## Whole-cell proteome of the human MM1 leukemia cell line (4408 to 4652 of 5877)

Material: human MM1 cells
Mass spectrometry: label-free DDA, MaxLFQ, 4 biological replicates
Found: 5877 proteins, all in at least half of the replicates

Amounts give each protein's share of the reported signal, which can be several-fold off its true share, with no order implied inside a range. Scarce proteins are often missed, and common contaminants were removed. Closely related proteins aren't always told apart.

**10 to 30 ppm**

| Symbol | Protein id | Description |
| --- | --- | --- |
| ABCD1 | P33897 | ATP-binding cassette sub-family D member 1 |
| ACAD8 | Q9UKU7 | Isobutyryl-CoA dehydrogenase, mitochondrial |
| ACBD5 | Q5T8D3 | Acyl-CoA-binding domain-containing protein 5 |
| ACP2 | P11117 | Lysosomal acid phosphatase |
| AFG2B | Q9BVQ7 | ATPase family gene 2 protein homolog B |
| AGAP2 | Q99490 | Arf-GAP with GTPase, ANK repeat and PH domain-containing protein 2 |
| AGO1 | Q9UL18 | Protein argonaute-1 |
| AGPAT2 | O15120 | 1-acyl-sn-glycerol-3-phosphate acyltransferase beta |
| AKAP11 | Q9UKA4 | A-kinase anchor protein 11 |
| ALG11 | Q2TAA5 | GDP-Man:Man(3)GlcNAc(2)-PP-Dol alpha-1,2-mannosyltransferase |
| ALG2 | Q9H553 | Alpha-1,3/1,6-mannosyltransferase ALG2 |
| ANKMY2 | Q8IV38 | Ankyrin repeat and MYND domain-containing protein 2 |
| ANKRD13A | Q8IZ07 | Ankyrin repeat domain-containing protein 13A |
| APAF1 | O14727 | Apoptotic protease-activating factor 1 |
| ARL3 | P36405 | ADP-ribosylation factor-like protein 3 |
| ARNT | P27540 | Aryl hydrocarbon receptor nuclear translocator |
| ATF2 | P15336 | Cyclic AMP-dependent transcription factor ATF-2 |
| ATG13 | O75143 | Autophagy-related protein 13 |
| ATP2C1 | P98194 | Calcium-transporting ATPase type 2C member 1 |
| ATPAF2 | Q8N5M1 | ATP synthase mitochondrial F1 complex assembly factor 2 |
| ATXN3 | P54252 | Ataxin-3 |
| AURKA | O14965 | Aurora kinase A |
| AURKB | Q96GD4 | Aurora kinase B |
| BCKDK | O14874 | Branched-chain alpha-ketoacid dehydrogenase kinase |
| BLOC1S3 | Q6QNY0 | Biogenesis of lysosome-related organelles complex 1 subunit 3 |
| BRD1 | O95696 | Bromodomain-containing protein 1 |
| C12orf57 | Q99622 | Protein C10 |
| C3orf38 | Q5JPI3 | Uncharacterized protein C3orf38 |
| CAMKK2 | Q96RR4 | Calcium/calmodulin-dependent protein kinase kinase 2 |
| CCDC117 | Q8IWD4 | Coiled-coil domain-containing protein 117 |
| CCNH | P51946 | Cyclin-H |
| CD300A | Q9UGN4 | CMRF35-like molecule 8 |
| CD55 | P08174 | Complement decay-accelerating factor |
| CDAN1 | Q8IWY9 | Codanin-1 |
| CDC20 | Q12834 | Cell division cycle protein 20 homolog |
| CDC45 | O75419 | Cell division control protein 45 homolog |
| CDCA5 | Q96FF9 | Sororin |
| CDIPT | O14735 | CDP-diacylglycerol--inositol 3-phosphatidyltransferase |
| CDYL | Q9Y232 | Chromodomain Y-like protein |
| CFAP298 | P57076 | Cilia- and flagella-associated protein 298 |
| CLCC1 | Q96S66 | Chloride channel CLIC-like protein 1 |
| CLK3 | P49761 | Dual specificity protein kinase CLK3 |
| CNOT7 | Q9UIV1 | CCR4-NOT transcription complex subunit 7 |
| COX8A | P10176 | Cytochrome c oxidase subunit 8A, mitochondrial |
| CRYL1 | Q9Y2S2 | Lambda-crystallin homolog |
| CUTC | Q9NTM9 | Copper homeostasis protein cutC homolog |
| DDX19B | Q9UMR2 | ATP-dependent RNA helicase DDX19B |
| DEFB1 | P60022 | Beta-defensin 1 |
| DSN1 | Q9H410 | Kinetochore-associated protein DSN1 homolog |
| DUS1L | Q6P1R4 | tRNA-dihydrouridine(16/17) synthase [NAD(P)(+)]-like |
| EFR3A | Q14156 | Protein EFR3 homolog A |
| EHD3 | Q9NZN3 | EH domain-containing protein 3 |
| ELP4 | Q96EB1 | Elongator complex protein 4 |
| ERCC4 | Q92889 | DNA repair endonuclease XPF |
| ERGIC2 | Q96RQ1 | Endoplasmic reticulum-Golgi intermediate compartment protein 2 |
| EXOC8 | Q8IYI6 | Exocyst complex component 8 |
| EXOSC1 | Q9Y3B2 | Exosome complex component CSL4 |
| FAM118B | Q9BPY3 | Protein FAM118B |
| FAM210A | Q96ND0 | Protein FAM210A |
| FGR | P09769 | Tyrosine-protein kinase Fgr |
| FNBP4 | Q8N3X1 | Formin-binding protein 4 |
| FOXJ3 | Q9UPW0 | Forkhead box protein J3 |
| FXYD5 | Q96DB9 | FXYD domain-containing ion transport regulator 5 |
| GAB2 | Q9UQC2 | GRB2-associated-binding protein 2 |
| GALNS | P34059 | N-acetylgalactosamine-6-sulfatase |
| GBP4 | Q96PP9 | Guanylate-binding protein 4 |
| GEMIN6 | Q8WXD5 | Gem-associated protein 6 |
| GINS2 | Q9Y248 | DNA replication complex GINS protein PSF2 |
| GPAT4 | Q86UL3 | Glycerol-3-phosphate acyltransferase 4 |
| GPATCH11 | Q8N954 | G patch domain-containing protein 11 |
| GSK3A | P49840 | Glycogen synthase kinase-3 alpha |
| GTF2H1 | P32780 | General transcription factor IIH subunit 1 |
| HDAC10 | Q969S8 | Polyamine deacetylase HDAC10 |
| HLA-DQB1 | P01920 | HLA class II histocompatibility antigen, DQ beta 1 chain |
| HPS6 | Q86YV9 | BLOC-2 complex member HPS6 |
| HSD17B7 | P56937 | 3-keto-steroid reductase/17-beta-hydroxysteroid dehydrogenase 7 |
| IBA57 | Q5T440 | Iron-sulfur cluster assembly factor IBA57, mitochondrial |
| IKBIP | Q70UQ0 | Inhibitor of nuclear factor kappa-B kinase-interacting protein |
| INTS10 | Q9NVR2 | Integrator complex subunit 10 |
| INTS12 | Q96CB8 | Integrator complex subunit 12 |
| ISCU | Q9H1K1 | Iron-sulfur cluster assembly enzyme ISCU |
| ITPR2 | Q14571 | Inositol 1,4,5-trisphosphate-gated calcium channel ITPR2 |
| JUNB | P17275 | Transcription factor JunB |
| KAT2A | Q92830 | Histone acetyltransferase KAT2A |
| KHDC4 | Q7Z7F0 | KH homology domain-containing protein 4 |
| KIF20A | O95235 | Kinesin-like protein KIF20A |
| KIF20B | Q96Q89 | Kinesin-like protein KIF20B |
| LGALS3BP | Q08380 | Galectin-3-binding protein |
| LYSMD2 | Q8IV50 | LysM and putative peptidoglycan-binding domain-containing protein 2 |
| MAN2B2 | Q9Y2E5 | Epididymis-specific alpha-mannosidase |
| MARK3 | P27448 | MAP/microtubule affinity-regulating kinase 3 |
| MAU2 | Q9Y6X3 | MAU2 chromatid cohesion factor homolog |
| MED17 | Q9NVC6 | Mediator of RNA polymerase II transcription subunit 17 |
| MED27 | Q6P2C8 | Mediator of RNA polymerase II transcription subunit 27 |
| MED4 | Q9NPJ6 | Mediator of RNA polymerase II transcription subunit 4 |
| MLYCD | O95822 | Malonyl-CoA decarboxylase, mitochondrial |
| MMGT1 | Q8N4V1 | ER membrane protein complex subunit 5 |
| MPV17 | P39210 | Mitochondrial inner membrane protein Mpv17 |
| MRPL20 | Q9BYC9 | Large ribosomal subunit protein bL20m |
| MRPS33 | Q9Y291 | Small ribosomal subunit protein mS33 |
| MTF2 | Q9Y483 | Metal-response element-binding transcription factor 2 |
| MVK | Q03426 | Mevalonate kinase |
| NADK | O95544 | NAD kinase |
| NAT14 | Q8WUY8 | Probable N-acetyltransferase 14 |
| NFX1 | Q12986 | Transcriptional repressor NF-X1 |
| NIBAN2 | Q96TA1 | Protein Niban 2 |
| NISCH | Q9Y2I1 | Nischarin |
| NPC1 | O15118 | NPC intracellular cholesterol transporter 1 |
| NPRL2 | Q8WTW4 | GATOR1 complex protein NPRL2 |
| NR2C2AP | Q86WQ0 | Nuclear receptor 2C2-associated protein |
| NSMCE3 | Q96MG7 | Non-structural maintenance of chromosomes element 3 homolog |
| NUDT12 | Q9BQG2 | NAD-capped RNA hydrolase NUDT12 |
| NUDT15 | Q9NV35 | Nucleotide triphosphate diphosphatase NUDT15 |
| OFD1 | O75665 | Centriole and centriolar satellite protein OFD1 |
| PASK | Q96RG2 | PAS domain-containing serine/threonine-protein kinase |
| PAXIP1 | Q6ZW49 | PAX-interacting protein 1 |
| PFKFB4 | Q16877 | 6-phosphofructo-2-kinase/fructose-2,6-bisphosphatase 4 |
| PIGU | Q9H490 | GPI-anchor transamidase component PIGU |
| PIK3CB | P42338 | Phosphatidylinositol 4,5-bisphosphate 3-kinase catalytic subunit beta isoform |
| PLPPR3 | Q6T4P5 | Phospholipid phosphatase-related protein type 3 |
| PMF1 | Q6P1K2 | Polyamine-modulated factor 1 |
| PMS2 | P54278 | Mismatch repair endonuclease PMS2 |
| POLR2L | P62875 | DNA-directed RNA polymerases I, II, and III subunit RPABC5 |
| POLR2M | Q6EEV4 | DNA-directed RNA polymerase II subunit GRINL1A, isoforms 4/5 |
| POLR3B | Q9NW08 | DNA-directed RNA polymerase III subunit RPC2 |
| POLR3C | Q9BUI4 | DNA-directed RNA polymerase III subunit RPC3 |
| PON2 | G3XAK4 | Paraoxonase |
| POTEE | Q6S8J3 | POTE ankyrin domain family member E |
| PPOX | P50336 | Protoporphyrinogen oxidase |
| PPP2R5A | Q15172 | Serine/threonine-protein phosphatase 2A 56 kDa regulatory subunit alpha isoform |
| PSTPIP1 | O43586 | Proline-serine-threonine phosphatase-interacting protein 1 |
| PTGR1 | Q14914 | Prostaglandin reductase 1 |
| PTPRE | P23469 | Receptor-type tyrosine-protein phosphatase epsilon |
| RABEP1 | Q15276 | Rab GTPase-binding effector protein 1 |
| RABEPK | Q7Z6M1 | Rab9 effector protein with kelch motifs |
| RABGEF1 | Q9UJ41 | Rab5 GDP/GTP exchange factor |
| RAP1A | P62834 | Ras-related protein Rap-1A |
| RASA2 | Q15283 | Ras GTPase-activating protein 2 |
| REEP3 | Q6NUK4 | Receptor expression-enhancing protein 3 |
| REL | Q04864 | Proto-oncogene c-Rel |
| RGS10 | O43665 | Regulator of G-protein signaling 10 |
| RMND1 | Q9NWS8 | Required for meiotic nuclear division protein 1 homolog |
| RNF31 | Q96EP0 | E3 ubiquitin-protein ligase RNF31 |
| ROMO1 | P60602 | Reactive oxygen species modulator 1 |
| RPL37 | P61927 | Large ribosomal subunit protein eL37 |
| RPUSD3 | Q6P087 | Mitochondrial mRNA pseudouridine synthase RPUSD3 |
| RSBN1 | Q5VWQ0 | Lysine-specific demethylase 9 |
| SETDB1 | Q15047 | Histone-lysine N-methyltransferase SETDB1 |
| SIGLEC7 | Q9Y286 | Sialic acid-binding Ig-like lectin 7 |
| SIRPB1 | O00241 | Signal-regulatory protein beta-1 |
| SIRT1 | Q96EB6 | NAD-dependent protein deacetylase sirtuin-1 |
| SIRT6 | Q8N6T7 | NAD-dependent protein deacylase sirtuin-6 |
| SLC15A4 | Q8N697 | Solute carrier family 15 member 4 |
| SLC25A15 | Q9Y619 | Mitochondrial ornithine transporter 1 |
| SLC2A3/SLC2A14 | P11169 | Solute carrier family 2, facilitated glucose transporter member 3 |
| SLC43A1 | O75387 | Large neutral amino acids transporter small subunit 3 |
| SLX9 | Q9NSI2 | Ribosome biogenesis protein SLX9 homolog |
| SMARCAL1 | Q9NZC9 | SWI/SNF-related matrix-associated actin-dependent regulator of chromatin subfamily A-like protein 1 |
| SMDT1 | Q9H4I9 | Essential MCU regulator, mitochondrial |
| SNRNP27 | Q8WVK2 | U4/U6.U5 small nuclear ribonucleoprotein 27 kDa protein |
| SPIN1 | Q9Y657 | Spindlin-1 |
| SPNS1 | Q9H2V7 | Protein spinster homolog 1 |
| SPTY2D1 | Q68D10 | Protein SPT2 homolog |
| SRPK2 | P78362 | SRSF protein kinase 2 |
| SSH3 | Q8TE77 | Protein phosphatase Slingshot homolog 3 |
| STX16 | O14662 | Syntaxin-16 |
| SUN1 | O94901 | SUN domain-containing protein 1 |
| TAF10 | Q12962 | Transcription initiation factor TFIID subunit 10 |
| TAF7 | Q15545 | Transcription initiation factor TFIID subunit 7 |
| TAF9 | Q16594 | Transcription initiation factor TFIID subunit 9 |
| TEX30 | Q5JUR7 | Testis-expressed protein 30 |
| THADA | Q6YHU6 | tRNA (32-2'-O)-methyltransferase regulator THADA |
| TIFAB | Q6ZNK6 | TRAF-interacting protein with FHA domain-containing protein B |
| TIGAR | Q9NQ88 | Fructose-2,6-bisphosphatase TIGAR |
| TMEM11 | P17152 | Transmembrane protein 11, mitochondrial |
| TMEM179B | Q7Z7N9 | Transmembrane protein 179B |
| TMEM192 | Q8IY95 | Transmembrane protein 192 |
| TMEM87A | Q8NBN3 | Transmembrane protein 87A |
| TPK1 | Q9H3S4 | Thiamine pyrophosphokinase 1 |
| TRAF6 | Q9Y4K3 | TNF receptor-associated factor 6 |
| TRAPPC1 | Q9Y5R8 | Trafficking protein particle complex subunit 1 |
| TSSC4 | Q9Y5U2 | U5 small nuclear ribonucleoprotein TSSC4 |
| UBE2H | P62256 | Ubiquitin-conjugating enzyme E2 H |
| UBL7 | Q96S82 | Ubiquitin-like protein 7 |
| USP22 | Q9UPT9 | Ubiquitin carboxyl-terminal hydrolase 22 |
| VAV2 | P52735 | Guanine nucleotide exchange factor VAV2 |
| VILL | O15195 | Villin-like protein |
| VRK2 | Q86Y07 | Serine/threonine-protein kinase VRK2 |
| VRK3 | Q8IV63 | Serine/threonine-protein kinase VRK3 |
| VWA5A | O00534 | von Willebrand factor A domain-containing protein 5A |
| WDR41 | Q9HAD4 | WD repeat-containing protein 41 |
| YIPF5 | Q969M3 | Protein YIPF5 |
| ZC3H7B | Q9UGR2 | Zinc finger CCCH domain-containing protein 7B |
| ZC3HAV1L | Q96H79 | Zinc finger CCCH-type antiviral protein 1-like |
| ZFPL1 | O95159 | Zinc finger protein-like 1 |
| ZNF318 | Q5VUA4 | Zinc finger protein 318 |
| ZNF629 | Q9UEG4 | Zinc finger protein 629 |

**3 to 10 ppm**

| Symbol | Accession | Protein name |
| --- | --- | --- |
| ADAP1 | O75689 | Arf-GAP with dual PH domain-containing protein 1 |
| ANKRD22 | Q5VYY1 | Ankyrin repeat domain-containing protein 22 |
| APTX | Q7Z2E3 | Aprataxin |
| ARID4A | P29374 | AT-rich interactive domain-containing protein 4A |
| ARID4B | Q4LE39 | AT-rich interactive domain-containing protein 4B |
| ARIH2 | O95376 | E3 ubiquitin-protein ligase ARIH2 |
| ATE1 | O95260 | Arginyl-tRNA--protein transferase 1 |
| ATG5 | Q9H1Y0 | Autophagy protein 5 |
| ATP23 | Q9Y6H3 | Mitochondrial inner membrane protease ATP23 homolog |
| ATPAF1 | Q5TC12 | ATP synthase mitochondrial F1 complex assembly factor 1 |
| CBX8 | Q9HC52 | Chromobox protein homolog 8 |
| CCDC90B | Q9GZT6 | Coiled-coil domain-containing protein 90B, mitochondrial |
| CEP97 | Q8IW35 | Centrosomal protein of 97 kDa |
| CHTF18 | Q8WVB6 | Chromosome transmission fidelity protein 18 homolog |
| DHX33 | Q9H6R0 | ATP-dependent RNA helicase DHX33 |
| DTNA | Q9Y4J8 | Dystrobrevin alpha |
| E2F4 | Q16254 | Transcription factor E2F4 |
| ECD | O95905 | Protein ecdysoneless homolog |
| ETNK1 | Q9HBU6 | Ethanolamine kinase 1 |
| FAM76B | Q5HYJ3 | Protein FAM76B |
| FUT4 | P22083 | Alpha-(1,3)-fucosyltransferase 4 |
| FXR2 | P51116 | RNA-binding protein FXR2 |
| GAPT | Q8N292 | Protein GAPT |
| HERC1 | Q15751 | Probable E3 ubiquitin-protein ligase HERC1 |
| INTS8 | Q75QN2 | Integrator complex subunit 8 |
| LCMT1 | Q9UIC8 | Leucine carboxyl methyltransferase 1 |
| MBP | P02686 | Myelin basic protein |
| MCEE | Q96PE7 | Methylmalonyl-CoA epimerase, mitochondrial |
| MED24 | O75448 | Mediator of RNA polymerase II transcription subunit 24 |
| MMTAG2 | Q9BU76 | Multiple myeloma tumor-associated protein 2 |
| NCS1 | P62166 | Neuronal calcium sensor 1 |
| NFYB | P25208 | Nuclear transcription factor Y subunit beta |
| OBI1 | Q5W0B1 | ORC ubiquitin ligase 1 |
| OMA1 | Q96E52 | Metalloendopeptidase OMA1, mitochondrial |
| ORMDL1 | Q9P0S3 | ORM1-like protein 1 |
| P2RX4 | Q99571 | P2X purinoceptor 4 |
| PCBD2 | Q9H0N5 | Pterin-4-alpha-carbinolamine dehydratase 2 |
| PHYH | O14832 | Phytanoyl-CoA dioxygenase, peroxisomal |
| PIP4K2C | Q8TBX8 | Phosphatidylinositol 5-phosphate 4-kinase type-2 gamma |
| SACS | Q9NZJ4 | Sacsin |
| SCYL2 | Q6P3W7 | SCY1-like protein 2 |
| SENP1 | Q9P0U3 | Sentrin-specific protease 1 |
| SMG8 | Q8ND04 | Nonsense-mediated mRNA decay factor SMG8 |
| STRIP1 | Q5VSL9 | Striatin-interacting protein 1 |
| TIMM10B | Q9Y5J6 | Mitochondrial import inner membrane translocase subunit Tim10 B |
| TMF1 | P82094 | TATA element modulatory factor |
| UBE2G1 | P62253 | Ubiquitin-conjugating enzyme E2 G1 |
| ZFYVE19 | Q96K21 | Abscission/NoCut checkpoint regulator |